rpn-11, 26S proteasome non-ATPase regulatory subunit 14, Caenorhabditis elegans

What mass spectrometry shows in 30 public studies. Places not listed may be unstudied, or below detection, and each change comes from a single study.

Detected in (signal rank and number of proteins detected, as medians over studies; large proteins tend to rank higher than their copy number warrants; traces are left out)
* embryo	no. 310 of 1900 (1 study)
* young adult	no. 670 of 5200 (2 studies, 320 to 1000)
* whole body	no. 710 of 5100 (7 studies, 290 to 860)
* gonad	no. 550 of 2500 (1 study)
* whole organism	no. 740 of 4500 (5 studies, 220 to 3300)
* whole animal	no. 780 of 4700 (4 studies, 760 to 2500)
* whole worm	no. 480 of 1400 (1 study)
* germline	no. 340 of 720 (1 study)
* dauer larva	no. 800 of 3100 (1 study)
* gravid adult	no. 840 of 3400 (1 study)
* larva	no. 830 of 3300 (1 study)
* L4 larva	no. 900 of 3800 (2 studies, 660 to 1100)
* adult worm	no. 810 of 2100 (1 study)
* intestine	no. 840 of 2100 (1 study)

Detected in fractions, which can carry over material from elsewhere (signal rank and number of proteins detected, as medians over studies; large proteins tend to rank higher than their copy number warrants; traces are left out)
* whole-animal lysate, insoluble fraction	no. 480 of 2700 (1 study)
* whole-animal lysate, soluble fraction	no. 700 of 4000 (1 study)
* L4 larva, mitochondria	no. 870 of 5900 (1 study)
* whole animal, insoluble fraction	no. 780 of 3900 (1 study)
* whole animal, polysomes	no. 870 of 2900 (1 study)

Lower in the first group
* daf-2(e1370) vs wild type, both at day 15 of adulthood [whole adult C. elegans worms]: 1.8× (n=4)

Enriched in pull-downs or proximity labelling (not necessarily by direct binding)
* anti-Lys48-linked polyubiquitin IP vs anti-FLAG control IP [immunoprecipitates from wild-type Caenorhabditis elegans at day 5 of adulthood]: 11× (n=3)
* MSTR-1::TurboID pull-down vs wild-type N2 (no TurboID) [streptavidin pull-downs from L4-stage Caenorhabditis elegans worms grown on OP50 with biotin at 25 C]: quantified only in MSTR-1 TurboID (n=3)
* DAF-16::TurboID pull-down vs control line pull-down, wild-type background [streptavidin pull-downs of biotinylated proteins from whole Caenorhabditis elegans animals]: 170× (n=3)
* DAF-16::TurboID pull-down in daf-2(e1370) vs control line pull-down [streptavidin pull-downs of biotinylated proteins from whole Caenorhabditis elegans animals]: 130× (n=3)

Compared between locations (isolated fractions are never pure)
* gonad vs intestine, single-worm tissue [Caenorhabditis elegans]: 1.9× higher (n=6)
* gonad vs intestine [Caenorhabditis elegans]: 2.1× higher (n=3)

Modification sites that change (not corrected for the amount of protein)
* K154 ubiquitination (diGly remnant on lysine) (O76577): rpn-6 RNAi vs empty-vector RNAi [whole day-5 adult Caenorhabditis elegans worms]: 4× higher (n=3)